== TG 14:0_14:1_16:1 ==

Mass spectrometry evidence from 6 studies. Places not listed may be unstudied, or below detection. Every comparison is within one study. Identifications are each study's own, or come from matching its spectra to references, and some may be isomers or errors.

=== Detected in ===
* Angus cells (Canis lupus familiaris)  1 study
* C2 cells (Canis lupus familiaris)  1 study
* CMT12 cells (Canis lupus familiaris)  1 study
* CMT27 cells (Canis lupus familiaris)  1 study
* Moresco cells (Canis lupus familiaris)  1 study
* OSA8 cells (Canis lupus familiaris)  1 study
* Tyler1 cells (Canis lupus familiaris)  1 study
* Tyler2 cells (Canis lupus familiaris)  1 study
* skeletal muscle (Danio rerio)  1 study
* head (Drosophila melanogaster)  1 study
* HCT116 spheroids (Homo sapiens)  1 study
* HT-29 spheroids (Homo sapiens)  1 study
* ear skin (Mus musculus)  1 study
* liver (Mus musculus)  1 study